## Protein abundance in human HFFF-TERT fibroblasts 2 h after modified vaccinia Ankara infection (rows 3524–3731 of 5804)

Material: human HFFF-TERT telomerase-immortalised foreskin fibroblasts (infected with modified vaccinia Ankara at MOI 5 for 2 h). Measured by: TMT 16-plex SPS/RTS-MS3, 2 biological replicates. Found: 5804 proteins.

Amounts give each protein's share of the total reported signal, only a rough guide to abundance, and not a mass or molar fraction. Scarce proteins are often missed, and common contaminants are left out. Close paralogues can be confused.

| rank | gene name | protein name | organism | abundance (ppm) |
| --- | --- | --- | --- | --- |
| 3524 | POLR2D | DNA-directed RNA polymerase II subunit RPB4 | Homo sapiens | 44 |
| 3525 | WDR45B | WD repeat domain phosphoinositide-interacting protein 3 | Homo sapiens | 44 |
| 3526 | CPD | Carboxypeptidase D | Homo sapiens | 44 |
| 3527 | RILPL1 | RILP-like protein 1 | Homo sapiens | 44 |
| 3528 | PLRG1 | Pleiotropic regulator 1 | Homo sapiens | 44 |
| 3529 | MT-ATP6 | ATP synthase F(0) complex subunit a | Homo sapiens | 44 |
| 3530 | EIF4EBP1 | Eukaryotic translation initiation factor 4E-binding protein 1 | Homo sapiens | 44 |
| 3531 | QSER1 | Glutamine and serine-rich protein 1 | Homo sapiens | 44 |
| 3532 | TRAPPC2L | Trafficking protein particle complex subunit 2-like protein | Homo sapiens | 44 |
| 3533 | INTS8 | Integrator complex subunit 8 | Homo sapiens | 44 |
| 3534 | RMC1 | Regulator of MON1-CCZ1 complex | Homo sapiens | 44 |
| 3535 | NDRG1 | Protein NDRG1 | Homo sapiens | 44 |
| 3536 | MRPS33 | Small ribosomal subunit protein mS33 | Homo sapiens | 44 |
| 3537 | KCTD10 | BTB/POZ domain-containing adapter for CUL3-mediated RhoA degradation protein 3 | Homo sapiens | 44 |
| 3538 | RANBP9 | Ran-binding protein 9 | Homo sapiens | 44 |
| 3539 | NCBP2 | Nuclear cap-binding protein subunit 2 | Homo sapiens | 43 |
| 3540 | PHLDA1 | Pleckstrin homology-like domain family A member 1 | Homo sapiens | 43 |
| 3541 | MED10 | Mediator of RNA polymerase II transcription subunit 10 | Homo sapiens | 43 |
| 3542 | GMDS | GDP-mannose 4,6 dehydratase | Homo sapiens | 43 |
| 3543 | GSTCD | Glutathione S-transferase C-terminal domain-containing protein | Homo sapiens | 43 |
| 3544 | DDX11 | ATP-dependent DNA helicase DDX11 | Homo sapiens | 43 |
| 3545 | CD276 | CD276 antigen | Homo sapiens | 43 |
| 3546 | USP25 | Ubiquitin carboxyl-terminal hydrolase 25 | Homo sapiens | 43 |
| 3547 | PREB | Guanine nucleotide-exchange factor SEC12 | Homo sapiens | 43 |
| 3548 | PIP4K2A | Phosphatidylinositol 5-phosphate 4-kinase type-2 alpha | Homo sapiens | 43 |
| 3549 | ATP6V0A1 | V-type proton ATPase 116 kDa subunit a 1 | Homo sapiens | 43 |
| 3550 | SRSF10 | Serine/arginine-rich splicing factor 10 | Homo sapiens | 43 |
| 3551 | PNPLA6 | Patatin-like phospholipase domain-containing protein 6 | Homo sapiens | 43 |
| 3552 | ATL2 | Atlastin-2 | Homo sapiens | 43 |
| 3553 | PUS7L | Pseudouridylate synthase PUS7L | Homo sapiens | 43 |
| 3554 | EMC2 | ER membrane protein complex subunit 2 | Homo sapiens | 43 |
| 3555 | UQCC2 | Ubiquinol-cytochrome c reductase complex assembly factor 2 | Homo sapiens | 43 |
| 3556 | ATP6V1G1 | V-type proton ATPase subunit G 1 | Homo sapiens | 43 |
| 3557 | NDUFA7 | NADH dehydrogenase [ubiquinone] 1 alpha subcomplex subunit 7 | Homo sapiens | 43 |
| 3558 | HIF1AN | Hypoxia-inducible factor 1-alpha inhibitor | Homo sapiens | 43 |
| 3559 | MXRA8 | Matrix remodeling-associated protein 8 | Homo sapiens | 43 |
| 3560 | TFB2M | Dimethyladenosine transferase 2, mitochondrial | Homo sapiens | 43 |
| 3561 | BECN1 | Beclin-1 | Homo sapiens | 43 |
| 3562 | INTS9 | Integrator complex subunit 9 | Homo sapiens | 43 |
| 3563 | ANK2 | Ankyrin-2 | Homo sapiens | 43 |
| 3564 | LSM12 | Protein LSM12 | Homo sapiens | 43 |
| 3565 | CERT1 | Ceramide transfer protein | Homo sapiens | 43 |
| 3566 | CHP1 | Calcineurin B homologous protein 1 | Homo sapiens | 43 |
| 3567 | GNL2 | Nucleolar GTP-binding protein 2 | Homo sapiens | 43 |
| 3568 | POLD3 | DNA polymerase delta subunit 3 | Homo sapiens | 43 |
| 3569 | MLH1 | DNA mismatch repair protein Mlh1 | Homo sapiens | 43 |
| 3570 | GGA1 | ADP-ribosylation factor-binding protein GGA1 | Homo sapiens | 43 |
| 3571 | DCTN6 | Dynactin subunit 6 | Homo sapiens | 43 |
| 3572 | STAU2 | Double-stranded RNA-binding protein Staufen homolog 2 | Homo sapiens | 43 |
| 3573 | VKORC1L1 | Vitamin K epoxide reductase complex subunit 1-like protein 1 | Homo sapiens | 43 |
| 3574 | RASAL2 | Ras GTPase-activating protein nGAP | Homo sapiens | 43 |
| 3575 | OPG118 | Early transcription factor 70 kDa subunit | Vaccinia virus | 43 |
| 3576 | SCAF11 | Protein SCAF11 | Homo sapiens | 43 |
| 3577 | SMPD4 | Sphingomyelin phosphodiesterase 4 | Homo sapiens | 43 |
| 3578 | CGGBP1 | CGG triplet repeat-binding protein 1 | Homo sapiens | 42 |
| 3579 | TTF2 | Transcription termination factor 2 | Homo sapiens | 42 |
| 3580 | STT3B | Dolichyl-diphosphooligosaccharide--protein glycosyltransferase subunit STT3B | Homo sapiens | 42 |
| 3581 | RABL3 | Rab-like protein 3 | Homo sapiens | 42 |
| 3582 | RANBP6 | Ran-binding protein 6 | Homo sapiens | 42 |
| 3583 | SMNDC1 | Survival of motor neuron-related-splicing factor 30 | Homo sapiens | 42 |
| 3584 | CAV2 | Caveolin-2 | Homo sapiens | 42 |
| 3585 | NTN4 | Netrin-4 | Homo sapiens | 42 |
| 3586 | SUMO1 | Small ubiquitin-related modifier 1 | Homo sapiens | 42 |
| 3587 | ZNF512 | Zinc finger protein 512 | Homo sapiens | 42 |
| 3588 | SMAD4 | Mothers against decapentaplegic homolog 4 | Homo sapiens | 42 |
| 3589 | PPP1R12C | Protein phosphatase 1 regulatory subunit 12C | Homo sapiens | 42 |
| 3590 | GLIPR1 | Glioma pathogenesis-related protein 1 | Homo sapiens | 42 |
| 3591 | RPL37 | Large ribosomal subunit protein eL37 | Homo sapiens | 42 |
| 3592 | SLC25A10 | Mitochondrial dicarboxylate carrier | Homo sapiens | 42 |
| 3593 | ARHGAP24 | Rho GTPase-activating protein 24 | Homo sapiens | 42 |
| 3594 | ATXN1 | Ataxin-1 | Homo sapiens | 42 |
| 3595 | TBC1D9B | TBC1 domain family member 9B | Homo sapiens | 42 |
| 3596 | NELFE | Negative elongation factor E | Homo sapiens | 42 |
| 3597 | CIAO1 | Probable cytosolic iron-sulfur protein assembly protein CIAO1 | Homo sapiens | 42 |
| 3598 | MRPL45 | Large ribosomal subunit protein mL45 | Homo sapiens | 42 |
| 3599 | RPIA | Ribose-5-phosphate isomerase | Homo sapiens | 42 |
| 3600 | SMTN | Smoothelin | Homo sapiens | 42 |
| 3601 | DCAF1 | DDB1- and CUL4-associated factor 1 | Homo sapiens | 42 |
| 3602 | SYNC | Syncoilin | Homo sapiens | 42 |
| 3603 | FBXO30 | F-box only protein 30 | Homo sapiens | 42 |
| 3604 | IRF2BPL | Probable E3 ubiquitin-protein ligase IRF2BPL | Homo sapiens | 42 |
| 3605 | GATAD2B | Transcriptional repressor p66-beta | Homo sapiens | 42 |
| 3606 | TIMM50 | Mitochondrial import inner membrane translocase subunit TIM50 | Homo sapiens | 42 |
| 3607 | WDFY1 | WD repeat and FYVE domain-containing protein 1 | Homo sapiens | 42 |
| 3608 | VIPAS39 | Spermatogenesis-defective protein 39 homolog | Homo sapiens | 42 |
| 3609 | APAF1 | Apoptotic protease-activating factor 1 | Homo sapiens | 42 |
| 3610 | CENPB | Major centromere autoantigen B | Homo sapiens | 42 |
| 3611 | VAMP2 | Vesicle-associated membrane protein 2 | Homo sapiens | 42 |
| 3612 | SRPK1 | SRSF protein kinase 1 | Homo sapiens | 42 |
| 3613 | MIDEAS | Mitotic deacetylase-associated SANT domain protein | Homo sapiens | 42 |
| 3614 | ARPIN | Arpin | Homo sapiens | 42 |
| 3615 | DCUN1D5 | DCN1-like protein 5 | Homo sapiens | 41 |
| 3616 | PRPF18 | Pre-mRNA-splicing factor 18 | Homo sapiens | 41 |
| 3617 | SMC5 | Structural maintenance of chromosomes protein 5 | Homo sapiens | 41 |
| 3618 | WDR7 | WD repeat-containing protein 7 | Homo sapiens | 41 |
| 3619 | RNF14 | E3 ubiquitin-protein ligase RNF14 | Homo sapiens | 41 |
| 3620 | GTF2B | Transcription initiation factor IIB | Homo sapiens | 41 |
| 3621 | MVA174 | Ankyrin-like | Vaccinia virus | 41 |
| 3622 | PPP2R5E | Serine/threonine-protein phosphatase 2A 56 kDa regulatory subunit epsilon isoform | Homo sapiens | 41 |
| 3623 | WDR47 | WD repeat-containing protein 47 | Homo sapiens | 41 |
| 3624 | STRIP1 | Striatin-interacting protein 1 | Homo sapiens | 41 |
| 3625 | TPP1 | Tripeptidyl-peptidase 1 | Homo sapiens | 41 |
| 3626 | MVA057 | Sulfhydryl oxidase | Vaccinia virus | 41 |
| 3627 | KHDRBS3 | KH domain-containing, RNA-binding, signal transduction-associated protein 3 | Homo sapiens | 41 |
| 3628 | IGBP1 | Immunoglobulin-binding protein 1 | Homo sapiens | 41 |
| 3629 | GDAP2 | Ganglioside-induced differentiation-associated protein 2 | Homo sapiens | 41 |
| 3630 | EIF2B4 | Translation initiation factor eIF2B subunit delta | Homo sapiens | 41 |
| 3631 | RAB6A | Ras-related protein Rab-6A | Homo sapiens | 41 |
| 3632 | LGMN | Legumain | Homo sapiens | 41 |
| 3633 | SLC25A22 | Mitochondrial glutamate carrier 1 | Homo sapiens | 41 |
| 3634 | OSTC | Oligosaccharyltransferase complex subunit OSTC | Homo sapiens | 41 |
| 3635 | CDK12 | Cyclin-dependent kinase 12 | Homo sapiens | 41 |
| 3636 | TOM1L2 | TOM1-like protein 2 | Homo sapiens | 41 |
| 3637 | EPM2AIP1 | EPM2A-interacting protein 1 | Homo sapiens | 41 |
| 3638 | TCEA3 | Transcription elongation factor A protein 3 | Homo sapiens | 41 |
| 3639 | METTL13 | eEF1A lysine and N-terminal methyltransferase | Homo sapiens | 41 |
| 3640 | ABHD11 | sn-1-specific diacylglycerol lipase ABHD11 | Homo sapiens | 41 |
| 3641 | PRPF38B | Pre-mRNA-splicing factor 38B | Homo sapiens | 41 |
| 3642 | PCF11 | Pre-mRNA cleavage complex 2 protein Pcf11 | Homo sapiens | 41 |
| 3643 | MTA1 | Metastasis-associated protein MTA1 | Homo sapiens | 41 |
| 3644 | METTL1 | tRNA (guanine-N(7)-)-methyltransferase | Homo sapiens | 41 |
| 3645 | SGMS1 | Phosphatidylcholine:ceramide cholinephosphotransferase 1 | Homo sapiens | 41 |
| 3646 | MASTL | Serine/threonine-protein kinase greatwall | Homo sapiens | 41 |
| 3647 | DLC1 | Rho GTPase-activating protein 7 | Homo sapiens | 41 |
| 3648 | RBM6 | RNA-binding protein 6 | Homo sapiens | 41 |
| 3649 | MTMR10 | Myotubularin-related protein 10 | Homo sapiens | 41 |
| 3650 | GTF3C5 | General transcription factor 3C polypeptide 5 | Homo sapiens | 41 |
| 3651 | RPS6KA4 | Ribosomal protein S6 kinase alpha-4 | Homo sapiens | 41 |
| 3652 | ZFP91 | E3 ubiquitin-protein ligase ZFP91 | Homo sapiens | 41 |
| 3653 | FBN1 | Fibrillin-1 | Homo sapiens | 41 |
| 3654 | CYLD | Ubiquitin carboxyl-terminal hydrolase CYLD | Homo sapiens | 41 |
| 3655 | C19orf53 | Leydig cell tumor 10 kDa protein homolog | Homo sapiens | 41 |
| 3656 | MGST3 | Glutathione S-transferase 3, mitochondrial | Homo sapiens | 41 |
| 3657 | HDAC7 | Histone deacetylase 7 | Homo sapiens | 41 |
| 3658 | ARL6IP5 | PRA1 family protein 3 | Homo sapiens | 41 |
| 3659 | ARMC1 | Armadillo repeat-containing protein 1 | Homo sapiens | 41 |
| 3660 | ARHGEF18 | Rho guanine nucleotide exchange factor 18 | Homo sapiens | 41 |
| 3661 | GNA13 | Guanine nucleotide-binding protein subunit alpha-13 | Homo sapiens | 41 |
| 3662 | REPS1 | RalBP1-associated Eps domain-containing protein 1 | Homo sapiens | 41 |
| 3663 | MAB21L2 | Protein mab-21-like 2 | Homo sapiens | 41 |
| 3664 | TBK1 | Serine/threonine-protein kinase TBK1 | Homo sapiens | 41 |
| 3665 | TEAD1 | Transcriptional enhancer factor TEF-1 | Homo sapiens | 40 |
| 3666 | LRCH3 | DISP complex protein LRCH3 | Homo sapiens | 40 |
| 3667 | ATP5F1E | ATP synthase F(1) complex subunit epsilon, mitochondrial | Homo sapiens | 40 |
| 3668 | SLC12A6 | Solute carrier family 12 member 6 | Homo sapiens | 40 |
| 3669 | GIT1 | ARF GTPase-activating protein GIT1 | Homo sapiens | 40 |
| 3670 | GOSR2 | Golgi SNAP receptor complex member 2 | Homo sapiens | 40 |
| 3671 | OTUD6B | Deubiquitinase OTUD6B | Homo sapiens | 40 |
| 3672 | C11orf68 | UPF0696 protein C11orf68 | Homo sapiens | 40 |
| 3673 | P4HTM | Transmembrane prolyl 4-hydroxylase | Homo sapiens | 40 |
| 3674 | TBC1D4 | TBC1 domain family member 4 | Homo sapiens | 40 |
| 3675 | QRSL1 | Glutamyl-tRNA(Gln) amidotransferase subunit A, mitochondrial | Homo sapiens | 40 |
| 3676 | PLA2G15 | Lysosomal phospholipase A and acyltransferase | Homo sapiens | 40 |
| 3677 | NUDT12 | NAD-capped RNA hydrolase NUDT12 | Homo sapiens | 40 |
| 3678 | GLRX2 | Glutaredoxin-2, mitochondrial | Homo sapiens | 40 |
| 3679 | ANKRD17 | Ankyrin repeat domain-containing protein 17 | Homo sapiens | 40 |
| 3680 | POLR3F | DNA-directed RNA polymerase III subunit RPC6 | Homo sapiens | 40 |
| 3681 | PEX1 | Peroxisomal ATPase PEX1 | Homo sapiens | 40 |
| 3682 | GINS3 | DNA replication complex GINS protein PSF3 | Homo sapiens | 40 |
| 3683 | FAM3A | Protein FAM3A | Homo sapiens | 40 |
| 3684 | USP1 | Ubiquitin carboxyl-terminal hydrolase 1 | Homo sapiens | 40 |
| 3685 | NEDD4L | E3 ubiquitin-protein ligase NEDD4-like | Homo sapiens | 40 |
| 3686 | SLMAP | Sarcolemmal membrane-associated protein | Homo sapiens | 40 |
| 3687 | TAF9 | Transcription initiation factor TFIID subunit 9 | Homo sapiens | 40 |
| 3688 | MVA088 | DNA-directed RNA polymerase subunit | Vaccinia virus | 40 |
| 3689 | XPO6 | Exportin-6 | Homo sapiens | 40 |
| 3690 | NDUFS4 | NADH dehydrogenase [ubiquinone] iron-sulfur protein 4, mitochondrial | Homo sapiens | 40 |
| 3691 | TAPBP | Tapasin | Homo sapiens | 40 |
| 3692 | DBR1 | Lariat debranching enzyme | Homo sapiens | 40 |
| 3693 | NT5DC3 | 5'-nucleotidase domain-containing protein 3 | Homo sapiens | 40 |
| 3694 | MRI1 | Methylthioribose-1-phosphate isomerase | Homo sapiens | 40 |
| 3695 | INTS4 | Integrator complex subunit 4 | Homo sapiens | 40 |
| 3696 | INTS13 | Integrator complex subunit 13 | Homo sapiens | 40 |
| 3697 | UBAP1 | Ubiquitin-associated protein 1 | Homo sapiens | 40 |
| 3698 | SNRNP40 | U5 small nuclear ribonucleoprotein 40 kDa protein | Homo sapiens | 40 |
| 3699 | SYNM | Synemin | Homo sapiens | 40 |
| 3700 | ALG1 | Chitobiosyldiphosphodolichol beta-mannosyltransferase | Homo sapiens | 40 |
| 3701 | FARP2 | FERM, ARHGEF and pleckstrin domain-containing protein 2 | Homo sapiens | 40 |
| 3702 | RPAP1 | RNA polymerase II-associated protein 1 | Homo sapiens | 40 |
| 3703 | MBD2 | Methyl-CpG-binding domain protein 2 | Homo sapiens | 40 |
| 3704 | RCOR1 | REST corepressor 1 | Homo sapiens | 39 |
| 3705 | CKAP2 | Cytoskeleton-associated protein 2 | Homo sapiens | 39 |
| 3706 | PPP1CC | Serine/threonine-protein phosphatase PP1-gamma catalytic subunit | Homo sapiens | 39 |
| 3707 | MRPS15 | Small ribosomal subunit protein uS15m | Homo sapiens | 39 |
| 3708 | PSMF1 | Proteasome inhibitor PI31 subunit | Homo sapiens | 39 |
| 3709 | GLA | Alpha-galactosidase A | Homo sapiens | 39 |
| 3710 | ATG5 | Autophagy protein 5 | Homo sapiens | 39 |
| 3711 | RPS27A | Ubiquitin-ribosomal protein eS31 fusion protein | Homo sapiens | 39 |
| 3712 | SLC7A1 | High affinity cationic amino acid transporter 1 | Homo sapiens | 39 |
| 3713 | UQCRQ | Cytochrome b-c1 complex subunit 8 | Homo sapiens | 39 |
| 3714 | REEP4 | Receptor expression-enhancing protein 4 | Homo sapiens | 39 |
| 3715 | CCN2 | CCN family member 2 | Homo sapiens | 39 |
| 3716 | IRF2BP1 | Interferon regulatory factor 2-binding protein 1 | Homo sapiens | 39 |
| 3717 | H1-2 | Histone H1.2 | Homo sapiens | 39 |
| 3718 | THOC5 | THO complex subunit 5 | Homo sapiens | 39 |
| 3719 | PI4KB | Phosphatidylinositol 4-kinase beta | Homo sapiens | 39 |
| 3720 | NCAPG2 | Condensin-2 complex subunit G2 | Homo sapiens | 39 |
| 3721 | TMED1 | Transmembrane emp24 domain-containing protein 1 | Homo sapiens | 39 |
| 3722 | ACSF2 | Medium-chain acyl-CoA ligase ACSF2, mitochondrial | Homo sapiens | 39 |
| 3723 | C3 | Complement C3 | Homo sapiens | 39 |
| 3724 | OCIAD1 | OCIA domain-containing protein 1 | Homo sapiens | 39 |
| 3725 | PIK3CA | Phosphatidylinositol 4,5-bisphosphate 3-kinase catalytic subunit alpha isoform | Homo sapiens | 39 |
| 3726 | ZNF800 | Zinc finger protein 800 | Homo sapiens | 39 |
| 3727 | CRYZL1 | Quinone oxidoreductase-like protein 1 | Homo sapiens | 39 |
| 3728 | ACSS2 | Acetyl-coenzyme A synthetase, cytoplasmic | Homo sapiens | 39 |
| 3729 | SNAPIN | SNARE-associated protein Snapin | Homo sapiens | 39 |
| 3730 | TNRC6B | Trinucleotide repeat-containing gene 6B protein | Homo sapiens | 39 |
| 3731 | DPY19L1 | Protein C-mannosyl-transferase DPY19L1 | Homo sapiens | 39 |